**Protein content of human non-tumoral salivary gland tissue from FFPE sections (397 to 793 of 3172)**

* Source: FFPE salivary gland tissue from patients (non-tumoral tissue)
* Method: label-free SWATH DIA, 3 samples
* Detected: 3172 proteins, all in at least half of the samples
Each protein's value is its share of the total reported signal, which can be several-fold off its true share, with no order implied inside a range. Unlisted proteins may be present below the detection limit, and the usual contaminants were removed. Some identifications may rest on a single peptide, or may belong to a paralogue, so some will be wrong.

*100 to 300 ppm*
Gene	Protein name
A1BG	Alpha-1B-glycoprotein
AARS1	Alanine--tRNA ligase, cytoplasmic
ACAA2	3-ketoacyl-CoA thiolase, mitochondrial
ACAT2	Acetyl-CoA acetyltransferase, cytosolic
ACO1	Cytoplasmic aconitate hydratase
ACO2	Aconitate hydratase, mitochondrial
ACOT2	Acyl-coenzyme A thioesterase 2, mitochondrial
ACSL1	Long-chain-fatty-acid--CoA ligase 1
ACTB	Actin, cytoplasmic 1
ACTG1	Actin, cytoplasmic 2
ACTR3	Actin-related protein 3
ACY1	Aminoacylase-1
ADH5	Alcohol dehydrogenase class-3
AGT	Angiotensinogen
AHCY	Adenosylhomocysteinase
AHNAK	Neuroblast differentiation-associated protein AHNAK
AIFM1	Apoptosis-inducing factor 1, mitochondrial
AIMP1	Aminoacyl tRNA synthase complex-interacting multifunctional protein 1
AK3	GTP:AMP phosphotransferase AK3, mitochondrial
ALAD	Delta-aminolevulinic acid dehydratase
ALDH18A1	Delta-1-pyrroline-5-carboxylate synthase
ANP32A	Acidic leucine-rich nuclear phosphoprotein 32 family member A
ANP32B	Acidic leucine-rich nuclear phosphoprotein 32 family member B
AP1B1	AP-1 complex subunit beta-1
AP1G2	AP-1 complex subunit gamma-like 2
AP1M2	AP-1 complex subunit mu-2
APEH	Acylamino-acid-releasing enzyme
APMAP	Adipocyte plasma membrane-associated protein
APOA2	Apolipoprotein A-II
APOB	Apolipoprotein B-100
APOD	Apolipoprotein D
APOH	Beta-2-glycoprotein 1
ARF1	ADP-ribosylation factor 1
ARF6	ADP-ribosylation factor 6
ARFGAP3	ADP-ribosylation factor GTPase-activating protein 3
ARHGAP1	Rho GTPase-activating protein 1
ASAH1	Acid ceramidase
ASS1	Argininosuccinate synthase
ATIC	Bifunctional purine biosynthesis protein ATIC
ATP5MG	ATP synthase F(0) complex subunit g, mitochondrial
ATP5PB	ATP synthase peripheral stalk subunit b, mitochondrial
ATP6V0D1	V-type proton ATPase subunit d 1
ATP6V1A	V-type proton ATPase catalytic subunit A
ATP6V1B2	V-type proton ATPase subunit B, brain isoform
ATP6V1C1	V-type proton ATPase subunit C 1
ATP6V1E1	V-type proton ATPase subunit E 1
AUH	Methylglutaconyl-CoA hydratase, mitochondrial
BCAP31	B-cell receptor-associated protein 31
BGN	Biglycan
BLVRA	Biliverdin reductase A
C4BPA	C4b-binding protein alpha chain
C9	Complement component C9
CALR	Calreticulin
CAND1	Cullin-associated NEDD8-dissociated protein 1
CAP1	Adenylyl cyclase-associated protein 1
CAPN2	Calpain-2 catalytic subunit
CAPNS1	Calpain small subunit 1
CAPZA2	F-actin-capping protein subunit alpha-2
CAV1	Caveolin-1
CCDC124	Coiled-coil domain-containing protein 124
CCT3	T-complex protein 1 subunit gamma
CCT4	T-complex protein 1 subunit delta
CCT6A	T-complex protein 1 subunit zeta
CD14	Monocyte differentiation antigen CD14
CD47	Leukocyte surface antigen CD47
CD9	CD9 antigen
CDC42	Cell division control protein 42 homolog
CDH1	Cadherin-1
CDV3	Protein CDV3 homolog
CHCHD3	MICOS complex subunit MIC19
CKMT1A	Creatine kinase U-type, mitochondrial
CLIC1	Chloride intracellular channel protein 1
CLTC	Clathrin heavy chain 1
CMPK1	UMP-CMP kinase
CNDP2	Cytosolic non-specific dipeptidase
COL5A1	Collagen alpha-1(V) chain
COL5A2	Collagen alpha-2(V) chain
COPG1	Coatomer subunit gamma-1
CORO1B	Coronin-1B
COX5A	Cytochrome c oxidase subunit 5A, mitochondrial
COX6C	Cytochrome c oxidase subunit 6C
COX7A2	Cytochrome c oxidase subunit 7A2, mitochondrial
CPD	Carboxypeptidase D
CPQ	Carboxypeptidase Q
CRYM	Ketimine reductase mu-crystallin
CRYZ	Quinone oxidoreductase
CSK	Tyrosine-protein kinase CSK
CST5	Cystatin-D
CTTN	Src substrate cortactin
CYCS	Cytochrome c
DBI	Acyl-CoA-binding protein
DDAH1	N(G),N(G)-dimethylarginine dimethylaminohydrolase 1
DDB1	DNA damage-binding protein 1
DDI2	Protein DDI1 homolog 2
DHRS2	Dehydrogenase/reductase SDR family member 2, mitochondrial
DLAT	Dihydrolipoyllysine-residue acetyltransferase component of pyruvate dehydrogenase complex, mitochondrial
DNAJB11	DnaJ homolog subfamily B member 11
DNAJC3	DnaJ homolog subfamily C member 3
DPYSL2	Dihydropyrimidinase-related protein 2
DYNC1H1	Cytoplasmic dynein 1 heavy chain 1
DYNC1I2	Cytoplasmic dynein 1 intermediate chain 2
EEF1B2	Elongation factor 1-beta
EHD1	EH domain-containing protein 1
EIF2S1	Eukaryotic translation initiation factor 2 subunit 1
EIF2S2	Eukaryotic translation initiation factor 2 subunit 2
EIF3B	Eukaryotic translation initiation factor 3 subunit B
EIF3C	Eukaryotic translation initiation factor 3 subunit C
EIF3E	Eukaryotic translation initiation factor 3 subunit E
EIF3F	Eukaryotic translation initiation factor 3 subunit F
EIF3H	Eukaryotic translation initiation factor 3 subunit H
EIF3J	Eukaryotic translation initiation factor 3 subunit J
EIF4A2	Eukaryotic initiation factor 4A-II
EIF4B	Eukaryotic translation initiation factor 4B
ELAVL1	ELAV-like protein 1
EML2	Echinoderm microtubule-associated protein-like 2
ENO1	Alpha-enolase
ENOPH1	Enolase-phosphatase E1
EPRS1	Bifunctional glutamate/proline--tRNA ligase
EPS8L2	Epidermal growth factor receptor kinase substrate 8-like protein 2
ERLIN2	Erlin-2
ERO1A	ERO1-like protein alpha
ERP29	Endoplasmic reticulum resident protein 29
EZR	Ezrin
F11R	Junctional adhesion molecule A
F2	Prothrombin
FAH	Fumarylacetoacetase
FAM120A	Constitutive coactivator of PPAR-gamma-like protein 1
FARSB	Phenylalanine--tRNA ligase beta subunit
FERMT3	Fermitin family homolog 3
FH	Fumarate hydratase, mitochondrial
FKBP2	Peptidyl-prolyl cis-trans isomerase FKBP2
FKBP3	Peptidyl-prolyl cis-trans isomerase FKBP3
FSCN1	Fascin
GAA	Lysosomal alpha-glucosidase
GARS1	Glycine--tRNA ligase
GFPT1	Glutamine--fructose-6-phosphate aminotransferase [isomerizing] 1
GLO1	Lactoylglutathione lyase
GLOD4	Glyoxalase domain-containing protein 4
GLRX3	Glutaredoxin-3
GMPPA	Mannose-1-phosphate guanylyltransferase regulatory subunit alpha
GNA11	Guanine nucleotide-binding protein subunit alpha-11
GNAI3	Guanine nucleotide-binding protein G(i) subunit alpha-3
GNAS	Guanine nucleotide-binding protein G(s) subunit alpha isoforms XLas
GNG12	Guanine nucleotide-binding protein G(I)/G(S)/G(O) subunit gamma-12
GPD2	Glycerol-3-phosphate dehydrogenase, mitochondrial
GSTM2	Glutathione S-transferase Mu 2
H1-5	Histone H1.5
H3-3A	Histone H3.3
HARS1	Histidine--tRNA ligase, cytoplasmic
HDHD3	Haloacid dehalogenase-like hydrolase domain-containing protein 3
HEBP1	Heme-binding protein 1
HEBP2	Heme-binding protein 2
HID1	Protein HID1
HK1	Hexokinase-1
HLA-B	HLA class I histocompatibility antigen, B alpha chain
HLA-DRA	HLA class II histocompatibility antigen, DR alpha chain
HLA-DRB1	HLA class II histocompatibility antigen, DRB1 beta chain
HM13	Signal peptide peptidase
HMGN1	Non-histone chromosomal protein HMG-14
HNRNPA1	Heterogeneous nuclear ribonucleoprotein A1
HNRNPA3	Heterogeneous nuclear ribonucleoprotein A3
HNRNPH3	Heterogeneous nuclear ribonucleoprotein H3
HNRNPU	Heterogeneous nuclear ribonucleoprotein U
HP1BP3	Heterochromatin protein 1-binding protein 3
HSD17B10	3-hydroxyacyl-CoA dehydrogenase type-2
HSD17B4	Peroxisomal multifunctional enzyme type 2
HSP90AB1	Heat shock protein HSP 90-beta
HSPA1B	Heat shock 70 kDa protein 1B
HSPA9	Stress-70 protein, mitochondrial
IARS2	Isoleucine--tRNA ligase, mitochondrial
IDH3A	Isocitrate dehydrogenase [NAD] subunit alpha, mitochondrial
IGKV3-20	Immunoglobulin kappa variable 3-20
IGLV3-21	Immunoglobulin lambda variable 3-21
ILF2	Interleukin enhancer-binding factor 2
IMMT	MICOS complex subunit MIC60
IMPA1	Inositol monophosphatase 1
ISOC1	Isochorismatase domain-containing protein 1
ITIH2	Inter-alpha-trypsin inhibitor heavy chain H2
KPNB1	Importin subunit beta-1
LAMP1	Lysosome-associated membrane glycoprotein 1
LAP3	Cytosol aminopeptidase
LARS1	Leucine--tRNA ligase, cytoplasmic
LCP1	Plastin-2
LGMN	Legumain
LHPP	Phospholysine phosphohistidine inorganic pyrophosphate phosphatase
LRBA	Lipopolysaccharide-responsive and beige-like anchor protein
LRG1	Leucine-rich alpha-2-glycoprotein
LRRC47	Leucine-rich repeat-containing protein 47
LTA4H	Leukotriene A-4 hydrolase
LYPLA2	Acyl-protein thioesterase 2
MAL2	Protein MAL2
MAOA	Amine oxidase [flavin-containing] A
MAPK1	Mitogen-activated protein kinase 1
MARCKS	Myristoylated alanine-rich C-kinase substrate
MDH1	Malate dehydrogenase, cytoplasmic
MELTF	Melanotransferrin
MFAP4	Microfibril-associated glycoprotein 4
MGST3	Glutathione S-transferase 3, mitochondrial
MLEC	Malectin
MT-CO2	Cytochrome c oxidase subunit 2
MTDH	Protein LYRIC
MZB1	Marginal zone B- and B1-cell-specific protein
NACA	Nascent polypeptide-associated complex subunit alpha, muscle-specific form
NAGK	N-acetyl-D-glucosamine kinase
NCALD	Neurocalcin-delta
NDUFA5	NADH dehydrogenase [ubiquinone] 1 alpha subcomplex subunit 5
NDUFS1	NADH-ubiquinone oxidoreductase 75 kDa subunit, mitochondrial
NDUFS2	NADH dehydrogenase [ubiquinone] iron-sulfur protein 2, mitochondrial
NDUFS3	NADH dehydrogenase [ubiquinone] iron-sulfur protein 3, mitochondrial
NDUFS4	NADH dehydrogenase [ubiquinone] iron-sulfur protein 4, mitochondrial
NDUFV1	NADH dehydrogenase [ubiquinone] flavoprotein 1, mitochondrial
NID2	Nidogen-2
NME1	Nucleoside diphosphate kinase A
NNT	NAD(P) transhydrogenase, mitochondrial
NPEPPS	Puromycin-sensitive aminopeptidase
NPM1	Nucleophosmin
NSF	Vesicle-fusing ATPase
NUCB1	Nucleobindin-1
OCIAD1	OCIA domain-containing protein 1
OGDH	2-oxoglutarate dehydrogenase complex component E1
PA2G4	Proliferation-associated protein 2G4
PABPC1	Polyadenylate-binding protein 1
PABPN1	Polyadenylate-binding protein 2
PC	Pyruvate carboxylase, mitochondrial
PCBP1	Poly(rC)-binding protein 1
PCCB	Propionyl-CoA carboxylase beta chain, mitochondrial
PCMT1	Protein-L-isoaspartate(D-aspartate) O-methyltransferase
PCYOX1	Prenylcysteine oxidase 1
PDCD6IP	Programmed cell death 6-interacting protein
PDIA4	Protein disulfide-isomerase A4
PDLIM1	PDZ and LIM domain protein 1
PDXK	Pyridoxal kinase
PEPD	Xaa-Pro dipeptidase
PFKL	ATP-dependent 6-phosphofructokinase, liver type
PFN2	Profilin-2
PGAM1	Phosphoglycerate mutase 1
PGD	6-phosphogluconate dehydrogenase, decarboxylating
PGM2	Phosphopentomutase
PGRMC2	Membrane-associated progesterone receptor component 2
PLEC	Plectin
PLS3	Plastin-3
PML	Protein PML
PNP	Purine nucleoside phosphorylase
POSTN	Periostin
PPA1	Inorganic pyrophosphatase
PPA2	Inorganic pyrophosphatase 2, mitochondrial
PPCS	Phosphopantothenate--cysteine ligase
PPP1CB	Serine/threonine-protein phosphatase PP1-beta catalytic subunit
PRB1	Basic salivary proline-rich protein 1
PRDX4	Peroxiredoxin-4
PRKACB	cAMP-dependent protein kinase catalytic subunit beta
PRKAR1A	cAMP-dependent protein kinase type I-alpha regulatory subunit
PRMT5	Protein arginine N-methyltransferase 5
PRR4	Proline-rich protein 4
PSMA2	Proteasome subunit alpha type-2
PSMA3	Proteasome subunit alpha type-3
PSMB2	Proteasome subunit beta type-2
PSMB4	Proteasome subunit beta type-4
PSMB5	Proteasome subunit beta type-5
PSMB8	Proteasome subunit beta type-8
PSMB9	Proteasome subunit beta type-9
PSMC3	26S proteasome regulatory subunit 6A
PSMD11	26S proteasome non-ATPase regulatory subunit 11
PSMD3	26S proteasome non-ATPase regulatory subunit 3
PSMD5	26S proteasome non-ATPase regulatory subunit 5
PSME2	Proteasome activator complex subunit 2
PTPA	Serine/threonine-protein phosphatase 2A activator
PTPRC	Receptor-type tyrosine-protein phosphatase C
PYCR1	Pyrroline-5-carboxylate reductase 1, mitochondrial
QARS1	Glutamine--tRNA ligase
QDPR	Dihydropteridine reductase
RAB14	Ras-related protein Rab-14
RAB2A	Ras-related protein Rab-2A
RAB7A	Ras-related protein Rab-7a
RAC2	Ras-related C3 botulinum toxin substrate 2
RAD23B	UV excision repair protein RAD23 homolog B
RANBP1	Ran-specific GTPase-activating protein
RARS1	Arginine--tRNA ligase, cytoplasmic
RASAL1	RasGAP-activating-like protein 1
RCN1	Reticulocalbin-1
REEP5	Receptor expression-enhancing protein 5
RHOA	Transforming protein RhoA
RPL21	Large ribosomal subunit protein eL21
RPL26	Large ribosomal subunit protein uL24
RPL29	Large ribosomal subunit protein eL29
RPL3	Large ribosomal subunit protein uL3
RPL30	Large ribosomal subunit protein eL30
RPL32	Large ribosomal subunit protein eL32
RPL38	Large ribosomal subunit protein eL38
RPL6	Large ribosomal subunit protein eL6
RPN2	Dolichyl-diphosphooligosaccharide--protein glycosyltransferase subunit 2
RPS12	Small ribosomal subunit protein eS12
RPS17	Small ribosomal subunit protein eS17
RPS18	Small ribosomal subunit protein uS13
RRAS	Ras-related protein R-Ras
RTCB	RNA-splicing ligase RtcB homolog
SAR1A	Small COPII coat GTPase SAR1A
SAR1B	Small COPII coat GTPase SAR1B
SARS1	Serine--tRNA ligase, cytoplasmic
SCFD1	Sec1 family domain-containing protein 1
SDHB	Succinate dehydrogenase [ubiquinone] iron-sulfur subunit, mitochondrial
SEC11A	Signal peptidase complex catalytic subunit SEC11A
SEC11C	Signal peptidase complex catalytic subunit SEC11C
SEC22B	Vesicle-trafficking protein SEC22b
SEC61B	Protein transport protein Sec61 subunit beta
SELENBP1	Methanethiol oxidase
SERPINA3	Alpha-1-antichymotrypsin
SERPINF1	Pigment epithelium-derived factor
SERPINF2	Alpha-2-antiplasmin
SERPINH1	Serpin H1
SLC12A2	Solute carrier family 12 member 2
SNRPG	Small nuclear ribonucleoprotein G
SNX3	Sorting nexin-3
SPCS3	Signal peptidase complex subunit 3
SPR	Sepiapterin reductase
SRP14	Signal recognition particle 14 kDa protein
SRP68	Signal recognition particle subunit SRP68
SRPRA	Signal recognition particle receptor subunit alpha
SRPRB	Signal recognition particle receptor subunit beta
SRSF7	Serine/arginine-rich splicing factor 7
SSR3	Translocon-associated protein subunit gamma
SSR4	Translocon-associated protein subunit delta
ST13	Hsc70-interacting protein
STAT1	Signal transducer and activator of transcription 1-alpha/beta
STIP1	Stress-induced-phosphoprotein 1
STT3A	Dolichyl-diphosphooligosaccharide--protein glycosyltransferase subunit STT3A
STX7	Syntaxin-7
SUCLA2	Succinate--CoA ligase [ADP-forming] subunit beta, mitochondrial
SUCLG2	Succinate--CoA ligase [GDP-forming] subunit beta, mitochondrial
SYNCRIP	Heterogeneous nuclear ribonucleoprotein Q
TALDO1	Transaldolase
TARS1	Threonine--tRNA ligase 1, cytoplasmic
TAX1BP3	Tax1-binding protein 3
TBC1D10B	TBC1 domain family member 10B
TECR	Very-long-chain enoyl-CoA reductase
TLN1	Talin-1
TMED10	Transmembrane emp24 domain-containing protein 10
TMED7	Transmembrane emp24 domain-containing protein 7
TMED9	Transmembrane emp24 domain-containing protein 9
TMSB4X	Thymosin beta-4
TNKS1BP1	182 kDa tankyrase-1-binding protein
TOLLIP	Toll-interacting protein
TPD52	Tumor protein D52
TPD52L2	Tumor protein D54
TPM3	Tropomyosin alpha-3 chain
TPP1	Tripeptidyl-peptidase 1
TPT1	Translationally-controlled tumor protein
TSN	Translin
TYMP	Thymidine phosphorylase
U2AF1	Splicing factor U2AF 35 kDa subunit
UBE2K	Ubiquitin-conjugating enzyme E2 K
UGGT1	UDP-glucose:glycoprotein glucosyltransferase 1
UGP2	UTP--glucose-1-phosphate uridylyltransferase
UQCRB	Cytochrome b-c1 complex subunit 7
UQCRC2	Cytochrome b-c1 complex subunit 2, mitochondrial
UQCRFS1	Cytochrome b-c1 complex subunit Rieske, mitochondrial
USO1	General vesicular transport factor p115
USP14	Ubiquitin carboxyl-terminal hydrolase 14
VAPA	Vesicle-associated membrane protein-associated protein A
VARS1	Valine--tRNA ligase
VCAN	Versican core protein
VPS35	Vacuolar protein sorting-associated protein 35
WASF2	Actin-binding protein WASF2
XRCC6	X-ray repair cross-complementing protein 6
YARS1	Tyrosine--tRNA ligase, cytoplasmic
YWHAH	14-3-3 protein eta
YWHAQ	14-3-3 protein theta

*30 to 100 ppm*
Gene name	Name
ACTN1	Alpha-actinin-1
ADD3	Gamma-adducin
AZU1	Azurocidin
CAST	Calpastatin
CCS	Copper chaperone for superoxide dismutase
COPZ1	Coatomer subunit zeta-1
CPNE3	Copine-3
CTSB	Cathepsin B
DDX17	Probable ATP-dependent RNA helicase DDX17
FARSA	Phenylalanine--tRNA ligase alpha subunit
FUS	RNA-binding protein FUS
GLG1	Golgi apparatus protein 1
GMPPB	Mannose-1-phosphate guanylyltransferase catalytic subunit beta
HNRNPA0	Heterogeneous nuclear ribonucleoprotein A0
HPRT1	Hypoxanthine-guanine phosphoribosyltransferase
MAT2A	S-adenosylmethionine synthase isoform type-2
MCM6	DNA replication licensing factor MCM6
NDUFA10	NADH dehydrogenase [ubiquinone] 1 alpha subcomplex subunit 10, mitochondrial
OXSR1	Serine/threonine-protein kinase OSR1
PDLIM5	PDZ and LIM domain protein 5
PIGR	Polymeric immunoglobulin receptor
RAB5C	Ras-related protein Rab-5C
RBM3	RNA-binding protein 3
SEC31A	Protein transport protein Sec31A
SEC63	Translocation protein SEC63 homolog
SF3B3	Splicing factor 3B subunit 3
SLC25A24	Mitochondrial adenyl nucleotide antiporter SLC25A24
SRP72	Signal recognition particle subunit SRP72
TRAP1	Heat shock protein 75 kDa, mitochondrial
WDR1	WD repeat-containing protein 1